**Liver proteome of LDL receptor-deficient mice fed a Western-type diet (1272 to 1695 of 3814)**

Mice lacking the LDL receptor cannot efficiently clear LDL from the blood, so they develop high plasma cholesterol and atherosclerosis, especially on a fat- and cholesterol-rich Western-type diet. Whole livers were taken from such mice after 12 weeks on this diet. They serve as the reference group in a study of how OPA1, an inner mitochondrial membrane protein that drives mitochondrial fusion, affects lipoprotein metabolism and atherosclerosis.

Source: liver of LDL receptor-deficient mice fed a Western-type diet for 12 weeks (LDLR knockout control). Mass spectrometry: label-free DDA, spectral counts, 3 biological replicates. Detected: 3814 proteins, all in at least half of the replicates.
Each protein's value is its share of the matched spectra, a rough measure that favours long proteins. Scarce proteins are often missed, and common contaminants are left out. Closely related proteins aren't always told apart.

| rank | symbol | abundance (ppm) | seen in |
| --- | --- | --- | --- |
| 1272 | Gmps | 200 | 3/3 |
| 1273 | Ptges3 | 200 | 3/3 |
| 1274 | St13 | 200 | 3/3 |
| 1275 | Iba57 | 200 | 3/3 |
| 1276 | Stbd1 | 200 | 3/3 |
| 1277 | Hars1 | 200 | 3/3 |
| 1278 | Adss2 | 200 | 3/3 |
| 1279 | Tcn2 | 200 | 3/3 |
| 1280 | Dpp4 | 200 | 3/3 |
| 1281 | Farsa | 200 | 3/3 |
| 1282 | Casq1 | 200 | 3/3 |
| 1283 | Rnaset2a/Rnaset2b | 200 | 3/3 |
| 1284 | Masp2 | 200 | 3/3 |
| 1285 | Dbnl | 200 | 3/3 |
| 1286 | Glyctk | 200 | 3/3 |
| 1287 | Orm1 | 200 | 3/3 |
| 1288 | Vdac3 | 200 | 3/3 |
| 1289 | Cyb5b | 200 | 3/3 |
| 1290 | Dynll2 | 200 | 3/3 |
| 1291 | Clic4 | 200 | 3/3 |
| 1292 | Mff | 200 | 3/3 |
| 1293 | Ndufa13 | 200 | 3/3 |
| 1294 | Rbm14 | 200 | 3/3 |
| 1295 | Nfs1 | 200 | 3/3 |
| 1296 | Rbp4 | 200 | 3/3 |
| 1297 | Alpl | 200 | 3/3 |
| 1298 | Sec61a1 | 200 | 3/3 |
| 1299 | Dctn2 | 200 | 3/3 |
| 1300 | Psmc4 | 200 | 3/3 |
| 1301 | Efemp1 | 200 | 3/3 |
| 1302 | Dnajc3 | 200 | 3/3 |
| 1303 | Itpa | 200 | 3/3 |
| 1304 | Sri | 200 | 3/3 |
| 1305 | Tpm4 | 200 | 3/3 |
| 1306 | Ank1 | 190 | 3/3 |
| 1307 | Pdcd11 | 190 | 3/3 |
| 1308 | Cox7a2 | 190 | 3/3 |
| 1309 | Pycr3 | 190 | 3/3 |
| 1310 | Serpinb6 | 190 | 3/3 |
| 1311 | Rmdn3 | 190 | 3/3 |
| 1312 | Erp29 | 190 | 3/3 |
| 1313 | Stat3 | 190 | 3/3 |
| 1314 | Clpp | 190 | 3/3 |
| 1315 | Pon3 | 190 | 3/3 |
| 1316 | Aldh16a1 | 190 | 3/3 |
| 1317 | Papss2 | 190 | 3/3 |
| 1318 | Mtnd4 | 190 | 3/3 |
| 1319 | Ube2d3/Ube2d2 | 190 | 3/3 |
| 1320 | Eif3g | 190 | 3/3 |
| 1321 | Sh3bgrl | 190 | 3/3 |
| 1322 | C8g | 190 | 3/3 |
| 1323 | Eif5 | 190 | 3/3 |
| 1324 | Gpx4 | 190 | 3/3 |
| 1325 | Ndufa8 | 190 | 3/3 |
| 1326 | Nme1 | 190 | 3/3 |
| 1327 | Naxe | 190 | 3/3 |
| 1328 | Pds5b | 190 | 3/3 |
| 1329 | Hspa4l | 190 | 3/3 |
| 1330 | Ran | 190 | 3/3 |
| 1331 | Rpl17 | 190 | 3/3 |
| 1332 | Prrc1 | 190 | 3/3 |
| 1333 | Psmd9 | 190 | 3/3 |
| 1334 | Rbbp7 | 190 | 3/3 |
| 1335 | Jchain | 190 | 3/3 |
| 1336 | Mpc1 | 190 | 3/3 |
| 1337 | Lasp1 | 190 | 3/3 |
| 1338 | Ttr | 190 | 3/3 |
| 1339 | Rps13 | 190 | 3/3 |
| 1340 | Atox1 | 190 | 3/3 |
| 1341 | Pgp | 190 | 3/3 |
| 1342 | Gclm | 190 | 3/3 |
| 1343 | Wdr7 | 190 | 3/3 |
| 1344 | Arl8b | 190 | 3/3 |
| 1345 | Pdk2 | 190 | 3/3 |
| 1346 | Cyp4a14 | 190 | 3/3 |
| 1347 | Purb | 190 | 3/3 |
| 1348 | Tor1aip1 | 190 | 3/3 |
| 1349 | Acsf3 | 190 | 3/3 |
| 1350 | Cpne3 | 190 | 3/3 |
| 1351 | Vamp2 | 190 | 3/3 |
| 1352 | Fabp4 | 190 | 3/3 |
| 1353 | Lgmn | 190 | 3/3 |
| 1354 | Acp6 | 190 | 3/3 |
| 1355 | Ftl1 | 190 | 3/3 |
| 1356 | Otub1 | 190 | 3/3 |
| 1357 | Atp6v1d | 190 | 3/3 |
| 1358 | Acacb | 190 | 3/3 |
| 1359 | Eefsec | 190 | 3/3 |
| 1360 | Kcnab2 | 190 | 3/3 |
| 1361 | Coq7 | 190 | 3/3 |
| 1362 | Eif3m | 190 | 3/3 |
| 1363 | H2ac4/H2ac6/H2ac7/… | 190 | 3/3 |
| 1364 | Sf3b3 | 180 | 3/3 |
| 1365 | Prx | 180 | 3/3 |
| 1366 | Rpl21 | 180 | 3/3 |
| 1367 | Coro7 | 180 | 3/3 |
| 1368 | Sugt1 | 180 | 3/3 |
| 1369 | Ndufaf2 | 180 | 3/3 |
| 1370 | Psmb2 | 180 | 3/3 |
| 1371 | Rpl11 | 180 | 3/3 |
| 1372 | Psmd8 | 180 | 3/3 |
| 1373 | Mtx1 | 180 | 3/3 |
| 1374 | Lamb1 | 180 | 3/3 |
| 1375 | Paics | 180 | 3/3 |
| 1376 | Cdc37 | 180 | 3/3 |
| 1377 | Sqstm1 | 180 | 3/3 |
| 1378 | Selenop | 180 | 3/3 |
| 1379 | Echdc1 | 180 | 3/3 |
| 1380 | Afp | 180 | 3/3 |
| 1381 | Ckap5 | 180 | 3/3 |
| 1382 | Rpl28 | 180 | 3/3 |
| 1383 | Plin3 | 180 | 3/3 |
| 1384 | Lama4 | 180 | 3/3 |
| 1385 | Galm | 180 | 3/3 |
| 1386 | Agr2 | 180 | 3/3 |
| 1387 | Gss | 180 | 3/3 |
| 1388 | Glrx3 | 180 | 3/3 |
| 1389 | Sdhc | 180 | 3/3 |
| 1390 | Epyc | 180 | 3/3 |
| 1391 | Rhog | 180 | 3/3 |
| 1392 | Gstt3 | 180 | 3/3 |
| 1393 | Vwa5a | 180 | 3/3 |
| 1394 | Rap1a | 180 | 3/3 |
| 1395 | Nedd4 | 180 | 3/3 |
| 1396 | Fam136a | 180 | 3/3 |
| 1397 | Gmppb | 180 | 3/3 |
| 1398 | Mark2 | 180 | 3/3 |
| 1399 | Fkbp3 | 180 | 3/3 |
| 1400 | Alcam | 180 | 3/3 |
| 1401 | Gart | 180 | 3/3 |
| 1402 | Gripap1 | 180 | 3/3 |
| 1403 | Ptpn6 | 180 | 3/3 |
| 1404 | Iqsec2 | 180 | 3/3 |
| 1405 | Fkbp8 | 180 | 3/3 |
| 1406 | Dhx15 | 180 | 3/3 |
| 1407 | Cyp2a5 | 180 | 3/3 |
| 1408 | Nploc4 | 180 | 3/3 |
| 1409 | Ktn1 | 180 | 3/3 |
| 1410 | Myof | 180 | 3/3 |
| 1411 | Gstt2 | 180 | 3/3 |
| 1412 | Nudc | 180 | 3/3 |
| 1413 | Ngp | 180 | 3/3 |
| 1414 | Vat1 | 180 | 3/3 |
| 1415 | Stat1 | 180 | 3/3 |
| 1416 | Gale | 180 | 3/3 |
| 1417 | Cryzl2 | 180 | 3/3 |
| 1418 | Sorbs3 | 180 | 3/3 |
| 1419 | Nap1l1 | 180 | 3/3 |
| 1420 | Acss2 | 180 | 3/3 |
| 1421 | Atp1a2 | 180 | 3/3 |
| 1422 | Ddah2 | 180 | 3/3 |
| 1423 | mt-Nd2 | 180 | 3/3 |
| 1424 | Comtd1 | 180 | 3/3 |
| 1425 | B2m | 180 | 3/3 |
| 1426 | Skp1 | 180 | 3/3 |
| 1427 | Ap1m1 | 180 | 3/3 |
| 1428 | Pygb | 180 | 3/3 |
| 1429 | Azgp1 | 180 | 3/3 |
| 1430 | Arf3/Arf1 | 180 | 2/3 |
| 1431 | Ago2 | 170 | 3/3 |
| 1432 | Akap3 | 170 | 3/3 |
| 1433 | Atp6v0d1 | 170 | 3/3 |
| 1434 | Gfus | 170 | 3/3 |
| 1435 | Acin1 | 170 | 3/3 |
| 1436 | Ankfy1 | 170 | 3/3 |
| 1437 | Etf1 | 170 | 3/3 |
| 1438 | Ighg2b | 170 | 3/3 |
| 1439 | Gfm2 | 170 | 3/3 |
| 1440 | Nlrx1 | 170 | 3/3 |
| 1441 | G6pdx | 170 | 3/3 |
| 1442 | Vps26a | 170 | 3/3 |
| 1443 | Mix23 | 170 | 3/3 |
| 1444 | Obscn | 170 | 3/3 |
| 1445 | Aimp2 | 170 | 3/3 |
| 1446 | Ndufa4 | 170 | 3/3 |
| 1447 | Atp5mg | 170 | 3/3 |
| 1448 | Mrpl12 | 170 | 3/3 |
| 1449 | Ptrh2 | 170 | 3/3 |
| 1450 | H1-1 | 170 | 3/3 |
| 1451 | Ctsh | 170 | 3/3 |
| 1452 | Sf3a3 | 170 | 3/3 |
| 1453 | Ppp3ca | 170 | 3/3 |
| 1454 | Shank3 | 170 | 3/3 |
| 1455 | Lyz2 | 170 | 3/3 |
| 1456 | Rph3a | 170 | 3/3 |
| 1457 | Ppif | 170 | 3/3 |
| 1458 | Hdgf | 170 | 3/3 |
| 1459 | Lypla2 | 170 | 3/3 |
| 1460 | Rpl22 | 170 | 3/3 |
| 1461 | Atp5me | 170 | 3/3 |
| 1462 | Tapbp | 170 | 3/3 |
| 1463 | Get3 | 170 | 3/3 |
| 1464 | Napa | 170 | 3/3 |
| 1465 | Tars2 | 170 | 3/3 |
| 1466 | Plod1 | 170 | 3/3 |
| 1467 | Lamtor1 | 170 | 3/3 |
| 1468 | Lman2 | 170 | 3/3 |
| 1469 | Asph | 170 | 3/3 |
| 1470 | Fads2 | 170 | 3/3 |
| 1471 | Mst1 | 170 | 3/3 |
| 1472 | Chga | 170 | 3/3 |
| 1473 | Tln2 | 170 | 3/3 |
| 1474 | Rab21 | 170 | 3/3 |
| 1475 | Pfkp | 170 | 3/3 |
| 1476 | Vcam1 | 170 | 3/3 |
| 1477 | C1qa | 170 | 3/3 |
| 1478 | Rsu1 | 170 | 3/3 |
| 1479 | Ociad2 | 170 | 3/3 |
| 1480 | Cdv3 | 170 | 3/3 |
| 1481 | Cyp11a1 | 170 | 3/3 |
| 1482 | Hykk | 170 | 3/3 |
| 1483 | Shpk | 170 | 3/3 |
| 1484 | Ilk | 170 | 3/3 |
| 1485 | Srm | 170 | 3/3 |
| 1486 | Surf4 | 170 | 3/3 |
| 1487 | Mlec | 170 | 3/3 |
| 1488 | Mrps2 | 170 | 3/3 |
| 1489 | Tpt1 | 170 | 3/3 |
| 1490 | Ccdc136 | 170 | 3/3 |
| 1491 | Fabp2 | 170 | 3/3 |
| 1492 | Apeh | 170 | 3/3 |
| 1493 | Hgfac | 170 | 3/3 |
| 1494 | Pigr | 170 | 3/3 |
| 1495 | Glg1 | 170 | 3/3 |
| 1496 | Akap4 | 170 | 3/3 |
| 1497 | Ighg1 | 160 | 3/3 |
| 1498 | Selenoo | 160 | 3/3 |
| 1499 | Ppp2ca | 160 | 2/3 |
| 1500 | Rpl38 | 160 | 3/3 |
| 1501 | Serpina7 | 160 | 3/3 |
| 1502 | Plgrkt | 160 | 3/3 |
| 1503 | Acy1 | 160 | 3/3 |
| 1504 | Psmd5 | 160 | 3/3 |
| 1505 | Aak1 | 160 | 3/3 |
| 1506 | Icam1 | 160 | 3/3 |
| 1507 | Snph | 160 | 3/3 |
| 1508 | Gorasp2 | 160 | 3/3 |
| 1509 | Ctsl | 160 | 3/3 |
| 1510 | P01878 | 160 | 3/3 |
| 1511 | Myef2 | 160 | 3/3 |
| 1512 | Rab18 | 160 | 3/3 |
| 1513 | Apoc2 | 160 | 3/3 |
| 1514 | Hbz | 160 | 3/3 |
| 1515 | Fbln1 | 160 | 3/3 |
| 1516 | Pbld2 | 160 | 3/3 |
| 1517 | Eif4a2 | 160 | 3/3 |
| 1518 | Slc25a45 | 160 | 3/3 |
| 1519 | Eif5b | 160 | 3/3 |
| 1520 | Parp9 | 160 | 3/3 |
| 1521 | Asgr1 | 160 | 3/3 |
| 1522 | Hdhd2 | 160 | 3/3 |
| 1523 | Eif4g2 | 160 | 3/3 |
| 1524 | Gpm6a | 160 | 3/3 |
| 1525 | Camk2a | 160 | 3/3 |
| 1526 | Cul4b | 160 | 3/3 |
| 1527 | Samm50 | 160 | 3/3 |
| 1528 | Mrps34 | 160 | 3/3 |
| 1529 | Tspo | 160 | 3/3 |
| 1530 | Bola1 | 160 | 3/3 |
| 1531 | Gpd1l | 160 | 3/3 |
| 1532 | Sbds | 160 | 3/3 |
| 1533 | Rcn3 | 160 | 3/3 |
| 1534 | Ssr4 | 160 | 3/3 |
| 1535 | Eno2 | 160 | 3/3 |
| 1536 | Dtx3l | 160 | 3/3 |
| 1537 | Pafah1b1 | 160 | 3/3 |
| 1538 | Nckap1 | 160 | 3/3 |
| 1539 | Nudt12 | 160 | 3/3 |
| 1540 | Pmm2 | 160 | 3/3 |
| 1541 | Copg2 | 160 | 3/3 |
| 1542 | H1-4 | 160 | 3/3 |
| 1543 | Rbmxl1 | 160 | 3/3 |
| 1544 | Ak4 | 160 | 3/3 |
| 1545 | Srsf2 | 160 | 3/3 |
| 1546 | Dnaja3 | 160 | 3/3 |
| 1547 | Myo1b | 160 | 3/3 |
| 1548 | Mtor | 160 | 3/3 |
| 1549 | Lcat | 160 | 3/3 |
| 1550 | Fhl1 | 160 | 3/3 |
| 1551 | Hnrnpa0 | 160 | 3/3 |
| 1552 | Ptpn11 | 160 | 3/3 |
| 1553 | Gns | 160 | 3/3 |
| 1554 | Nup93 | 160 | 3/3 |
| 1555 | Lipe | 160 | 3/3 |
| 1556 | Creg1 | 160 | 3/3 |
| 1557 | Uba6 | 160 | 3/3 |
| 1558 | Snrpd3 | 160 | 3/3 |
| 1559 | Eif6 | 160 | 3/3 |
| 1560 | Pltp | 160 | 3/3 |
| 1561 | Tnks1bp1 | 160 | 3/3 |
| 1562 | Hkdc1 | 160 | 3/3 |
| 1563 | Hnrnpc | 160 | 3/3 |
| 1564 | Mat2a | 160 | 3/3 |
| 1565 | Diaph1 | 160 | 3/3 |
| 1566 | Gspt1 | 160 | 3/3 |
| 1567 | Arpc3 | 160 | 3/3 |
| 1568 | Glod4 | 160 | 3/3 |
| 1569 | Sparcl1 | 160 | 3/3 |
| 1570 | Top2b | 160 | 3/3 |
| 1571 | Kyat1 | 160 | 3/3 |
| 1572 | Akr1b7 | 160 | 3/3 |
| 1573 | Ppp1r9b | 160 | 3/3 |
| 1574 | Flt4 | 150 | 3/3 |
| 1575 | Cnn3 | 150 | 3/3 |
| 1576 | Hk2 | 150 | 3/3 |
| 1577 | Bpgm | 150 | 3/3 |
| 1578 | Mrpl55 | 150 | 3/3 |
| 1579 | Anp32a | 150 | 3/3 |
| 1580 | Ndufs7 | 150 | 3/3 |
| 1581 | Gps1 | 150 | 3/3 |
| 1582 | Ubqln1 | 150 | 3/3 |
| 1583 | Myo5b | 150 | 3/3 |
| 1584 | Atp2b4 | 150 | 3/3 |
| 1585 | Cnot1 | 150 | 3/3 |
| 1586 | Hsd17b7 | 150 | 3/3 |
| 1587 | Bcat2 | 150 | 3/3 |
| 1588 | Naga | 150 | 3/3 |
| 1589 | Pfkfb1 | 150 | 3/3 |
| 1590 | Mrpl14 | 150 | 3/3 |
| 1591 | Celf1 | 150 | 3/3 |
| 1592 | Hbb-b2 | 150 | 3/3 |
| 1593 | Sec16a | 150 | 3/3 |
| 1594 | Epb41l3 | 150 | 3/3 |
| 1595 | Eloc | 150 | 3/3 |
| 1596 | Usp15 | 150 | 3/3 |
| 1597 | Slc1a3 | 150 | 3/3 |
| 1598 | Apom | 150 | 3/3 |
| 1599 | Arg2 | 150 | 3/3 |
| 1600 | Acnat1 | 150 | 3/3 |
| 1601 | Prkar2a | 150 | 3/3 |
| 1602 | Mpi | 150 | 3/3 |
| 1603 | Cdh5 | 150 | 3/3 |
| 1604 | Rps24 | 150 | 3/3 |
| 1605 | Igfbp3 | 150 | 3/3 |
| 1606 | Ager | 150 | 3/3 |
| 1607 | Mbl2 | 150 | 3/3 |
| 1608 | Chmp1b2 | 150 | 3/3 |
| 1609 | Susd2 | 150 | 3/3 |
| 1610 | Gphn | 150 | 3/3 |
| 1611 | Flii | 150 | 3/3 |
| 1612 | Pex16 | 150 | 3/3 |
| 1613 | Abhd11 | 150 | 3/3 |
| 1614 | Ptgr2 | 150 | 3/3 |
| 1615 | Rdh16 | 150 | 3/3 |
| 1616 | Tjp2 | 150 | 3/3 |
| 1617 | Cobll1 | 150 | 3/3 |
| 1618 | Plbd1 | 150 | 3/3 |
| 1619 | Acot4 | 150 | 3/3 |
| 1620 | Ap3b1 | 150 | 3/3 |
| 1621 | Tecr | 150 | 3/3 |
| 1622 | Il1rap | 150 | 3/3 |
| 1623 | Pcyt2 | 150 | 3/3 |
| 1624 | Gnao1 | 150 | 3/3 |
| 1625 | Picalm | 150 | 3/3 |
| 1626 | Ppm1a | 150 | 3/3 |
| 1627 | Ezr | 150 | 3/3 |
| 1628 | Pmpcb | 150 | 3/3 |
| 1629 | Irgm1 | 150 | 3/3 |
| 1630 | Dhrs7b | 150 | 3/3 |
| 1631 | Ndufa11 | 150 | 3/3 |
| 1632 | Pi16 | 150 | 3/3 |
| 1633 | Marcks | 150 | 3/3 |
| 1634 | Acsl6 | 150 | 3/3 |
| 1635 | Nlrp9b | 150 | 3/3 |
| 1636 | Ppid | 150 | 3/3 |
| 1637 | Hist2h2aa1 | 150 | 2/3 |
| 1638 | Pla2g4c | 140 | 3/3 |
| 1639 | Nlrp4a | 140 | 3/3 |
| 1640 | Cst3 | 140 | 3/3 |
| 1641 | Lima1 | 140 | 3/3 |
| 1642 | Cpb2 | 140 | 3/3 |
| 1643 | Scrn3 | 140 | 3/3 |
| 1644 | Eno3 | 140 | 3/3 |
| 1645 | Dhcr24 | 140 | 3/3 |
| 1646 | Ndufb5 | 140 | 3/3 |
| 1647 | Usp47 | 140 | 3/3 |
| 1648 | Cdh1 | 140 | 3/3 |
| 1649 | Slc4a4 | 140 | 3/3 |
| 1650 | Cox6a1 | 140 | 3/3 |
| 1651 | Rtn4ip1 | 140 | 3/3 |
| 1652 | Cd2ap | 140 | 3/3 |
| 1653 | Larp1 | 140 | 3/3 |
| 1654 | Abcb7 | 140 | 3/3 |
| 1655 | Cmas | 140 | 3/3 |
| 1656 | Smchd1 | 140 | 3/3 |
| 1657 | Cltb | 140 | 3/3 |
| 1658 | H1-0 | 140 | 3/3 |
| 1659 | Alyref | 140 | 3/3 |
| 1660 | Pacsin3 | 140 | 3/3 |
| 1661 | Srsf1 | 140 | 3/3 |
| 1662 | Rps25 | 140 | 3/3 |
| 1663 | Clta | 140 | 3/3 |
| 1664 | Spag9 | 140 | 3/3 |
| 1665 | Puf60 | 140 | 3/3 |
| 1666 | Creld2 | 140 | 3/3 |
| 1667 | Acbd5 | 140 | 3/3 |
| 1668 | Glb1 | 140 | 3/3 |
| 1669 | Man1a1 | 140 | 3/3 |
| 1670 | Pex14 | 140 | 3/3 |
| 1671 | Chp1 | 140 | 3/3 |
| 1672 | Stxbp2 | 140 | 3/3 |
| 1673 | Prrt2 | 140 | 3/3 |
| 1674 | Ncln | 140 | 3/3 |
| 1675 | Vapb | 140 | 3/3 |
| 1676 | Serpina1e | 140 | 3/3 |
| 1677 | Psmb3 | 140 | 3/3 |
| 1678 | Ptpn23 | 140 | 3/3 |
| 1679 | Rpl35a | 140 | 3/3 |
| 1680 | Gstm7 | 140 | 3/3 |
| 1681 | Marchf5 | 140 | 3/3 |
| 1682 | Rbm25 | 140 | 3/3 |
| 1683 | Rab1b | 140 | 3/3 |
| 1684 | Cnpy2 | 140 | 3/3 |
| 1685 | Ddx21 | 140 | 3/3 |
| 1686 | Tuba1c | 140 | 3/3 |
| 1687 | Nampt | 140 | 3/3 |
| 1688 | Itga7 | 140 | 3/3 |
| 1689 | Gys1 | 140 | 3/3 |
| 1690 | Surf1 | 140 | 3/3 |
| 1691 | Cast | 140 | 3/3 |
| 1692 | Abcc2 | 140 | 3/3 |
| 1693 | Sec22b | 140 | 3/3 |
| 1694 | Rps23 | 140 | 3/3 |
| 1695 | Prxl2a | 140 | 3/3 |